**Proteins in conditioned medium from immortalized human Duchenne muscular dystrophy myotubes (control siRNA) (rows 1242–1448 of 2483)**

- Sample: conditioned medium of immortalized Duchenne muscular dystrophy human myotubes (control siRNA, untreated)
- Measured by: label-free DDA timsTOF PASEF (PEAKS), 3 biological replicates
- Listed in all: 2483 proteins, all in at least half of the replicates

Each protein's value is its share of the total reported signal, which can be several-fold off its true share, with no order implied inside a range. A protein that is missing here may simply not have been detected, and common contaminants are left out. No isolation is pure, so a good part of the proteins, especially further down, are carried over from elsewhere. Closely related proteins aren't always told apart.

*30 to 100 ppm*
gene name	annotated in
AAMP	cell membrane and cytoplasm
ADM	secreted
BGN	secreted and extracellular space
C2	secreted and cell surface
COPS3	cytoplasm and nucleus
COPS6	nucleus and cytoplasm
CORO6	
COX17	mitochondrion and cytoplasm
CPZ	secreted and extracellular space
CUL2	nucleus
CYFIP1	cytoplasm and perinuclear region
EIF3F	cytoplasm
EIF4EBP1	cytoplasm and nucleus
EPHA4	cell membrane and cell projection
FAM20B	Golgi
FARSA	cytoplasm
FNTA	
GNB1	
HSBP1	nucleus
LIF	secreted
MAP3K7CL	
MMP1	secreted and extracellular space
MOB1B	cytoplasm and nucleus
MOB4	cytoplasm and perinuclear region
MPI	cytoplasm
MSRA	mitochondrion and cytoplasm
MYO1C	cytoplasm and nucleus
NAE1	cell membrane
NDUFAB1	mitochondrion
NFASC	cell membrane and cell junction
NRCAM	cell membrane and cell projection
NUMA1	nucleus and nucleoplasm
P3H4	endoplasmic reticulum
PABPN1	nucleus and cytoplasm
PAK2	cytoplasm and nucleus
PDGFA	secreted
PFKM	cytoplasm
PGP	
POLR2E	nucleus and nucleolus
PPP4C	cytoplasm and nucleus
PPT1	lysosome and secreted
PRMT5	cytoplasm and nucleus
PRRC1	Golgi and cytoplasm
PSMB9	cytoplasm and nucleus
RAB1B	cytoplasm and membrane
RBX1	cytoplasm and nucleus
RPL27	cytoplasm and cytosol
RPS5	cytoplasm and nucleus
S100A12	secreted and cytoplasm
SEPTIN10	cytoplasm and cytoskeleton
TGFB1	secreted and extracellular space
TIMM13	mitochondrion
UBA6	
YKT6	cytoplasm and cytosol
ZBTB8OS	

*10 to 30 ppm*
symbol	annotated in
ACP1	cytoplasm
ACYP1	
ADAMTS4	secreted and extracellular space
ADAMTSL4	secreted and extracellular space
ADRM1	cytoplasm and nucleus
AIMP2	cytoplasm and cytosol
ALDH1B1	mitochondrion
ALDH7A1	cytoplasm and cytosol
AP2S1	cell membrane and membrane
ARF4	Golgi and membrane
ARPC5L	cytoplasm and cytoskeleton
ATP5F1D	mitochondrion
ATP6V1C1	cytoplasmic vesicle and secretory vesicle
ATP6V1G1	apical cell membrane
BCL2L13	mitochondrion and nucleus
C11orf68	
CD99	membrane
CDK6	cytoplasm and nucleus
CIAO1	cytoplasm
CMBL	cytoplasm and cytosol
COL25A1	membrane
COL8A1	secreted and extracellular space
COPS7A	cytoplasm and nucleus
CRTAP	secreted and extracellular space
DAB2	cytoplasm and cytoplasmic vesicle
DCN	secreted and extracellular space
DCTD	
DCTN3	cytoplasm and cytoskeleton
DDX5	nucleus and nucleolus
DLL1	apical cell membrane and cell junction
DNM1L	cytoplasm and cytosol
DNM2	cytoplasm and cytoskeleton
DTD1	nucleus and cytoplasm
ECHS1	mitochondrion
EDC4	cytoplasm and p-body
EEF1E1	cytoplasm and cytosol
EIF2B1	cytoplasm and cytosol
EIF3E	cytoplasm and nucleus
EIF4E	cytoplasm and p-body
EPS15L1	cell membrane and nucleus
EXOSC7	nucleus and nucleolus
EXTL2	endoplasmic reticulum and secreted
FAP	cell surface and cell membrane
FKBP5	cytoplasm and nucleus
FLII	nucleus and cytoplasm
FTL	cytoplasmic vesicle and autophagosome
FUCA1	lysosome
FUT11	endoplasmic reticulum
G3BP2	cytoplasm and stress granule
GALNT16	Golgi
GATD1	secreted and early endosome
GCSH	mitochondrion
GLS	mitochondrion and cytoplasm
GORASP2	Golgi and endoplasmic reticulum
GOSR2	Golgi and endoplasmic reticulum
GRIPAP1	early endosome membrane and recycling endosome membrane
H1-4	nucleus and chromosome
HDDC2	
HDHD2	
HMGB2	nucleus and chromosome
HMOX1	endoplasmic reticulum
HNRNPUL2	nucleus
HSPB8	cytoplasm and nucleus
IFT25	cell projection and cilium
IL6ST	cell membrane and secreted
INPPL1	cytoplasm and cytosol
KLC2	cytoplasm and cytoskeleton
KPNA3	cytoplasm and nucleus
KRT8	cytoplasm and nucleus
LRPAP1	rough endoplasmic reticulum lumen and endoplasmic reticulum
LSM12	cytoplasm
LSM3	nucleus
MAP7D1	cytoplasm and cytoskeleton
MARS1	cytoplasm and cytosol
MAT1A	
MCFD2	endoplasmic reticulum and Golgi
MIA3	endoplasmic reticulum
MTAP	cytoplasm and nucleus
MXRA7	membrane
MYH14	
MYH2	cytoplasm and myofibril
MYH6	cytoplasm and myofibril
MYH7	cytoplasm and myofibril
NANS	
NAP1L4	nucleus and cytoplasm
NIT2	cytoplasm
NOMO2	endoplasmic reticulum
NPEPL1	
NPTX2	secreted
NUDCD3	
NUDT3	cytoplasm and nucleus
OPTN	cytoplasm and perinuclear region
PAIP1	cytoplasm
PCSK9	cytoplasm and secreted
PDGFC	cytoplasm and cytosol
PGM3	
PHLDB1	
PIPSL	cytoplasm
PLCB4	cell membrane
PLPBP	
POGLUT3	endoplasmic reticulum
PPP1CA	cytoplasm and nucleus
PPP1R14B	cytoplasm
PPP5C	nucleus and cytoplasm
PSMD10	cytoplasm and nucleus
PTGFRN	endoplasmic reticulum and Golgi
PTPN12	cytoplasm and cell junction
PTRHD1	
RAB14	recycling endosome and early endosome membrane
RAB21	endoplasmic reticulum and Golgi
RABIF	
RAET1L	cell membrane and endoplasmic reticulum
RAP1B	cell membrane and cytoplasm
RBM4B	nucleus and nucleolus
REXO2	mitochondrion and cytoplasm
RPA1	nucleus and pml body
RPL13	cytoplasm
RPL18A	cytoplasm
RPL38	cytoplasm
RPS10P5	
RPS6	cytoplasm and nucleus
RPS7	cytoplasm and cytoskeleton
SARNP	nucleus
SDC2	membrane
SECTM1	cell membrane and secreted
SELENOM	cytoplasm and perinuclear region
SERPINB8	cytoplasm
SF1	nucleus
SF3B2	nucleus
SGCE	cell membrane and sarcolemma
SH3GL2	cytoplasm and membrane
SMPD1	lysosome and lipid droplet
SNRPC	nucleus
SNRPD1	cytoplasm and cytosol
SNTB1	cell membrane and sarcolemma
SNX1	endosome membrane and Golgi
SNX3	early endosome and cytoplasmic vesicle
SPART	cytoplasm and midbody
SRM	
STAU1	cytoplasm and rough endoplasmic reticulum
SUMO1P1	nucleus
TARS3	cytoplasm and nucleus
TMA7	
TNNT1	
TRIM25	cytoplasm and stress granule
UBA3	
UFD1	nucleus and cytoplasm
USP7	nucleus and cytoplasm
VAMP3	early endosome membrane and recycling endosome membrane
VPS25	cytoplasm and endosome membrane
VPS28	cell membrane and late endosome membrane
YBX3	cytoplasm and nucleus